== Danio rerio Double-stranded RNA-binding protein Staufen homolog 2 (stau2) ==

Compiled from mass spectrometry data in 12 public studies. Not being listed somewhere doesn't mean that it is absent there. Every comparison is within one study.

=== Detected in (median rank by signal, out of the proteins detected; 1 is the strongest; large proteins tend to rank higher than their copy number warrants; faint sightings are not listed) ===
retina; rank 130 of 1300 (1 study)
brain; rank 290 of 800 (1 study)
larva; rank 440 of 1300 (1 study)
PAC2 cells; rank 1200 of 6400 (1 study)
embryo; rank 970 of 3800 (3 studies, 380 to 1100)
ventricle; rank 1400 of 5000 (1 study)
atrium; rank 1500 of 5300 (1 study)
larval trunk; rank 2000 of 5700 (1 study)
eye; rank 1400 of 2700 (1 study)
endothelial cells; rank 1200 of 2000 (1 study)
liver; rank 2600 of 5200 (1 study)

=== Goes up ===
zebrafish PAC2 embryonic cell line cultured cells; day 28 (late stationary phase) vs day 4 (early exponential phase): 1.5-fold (n=3)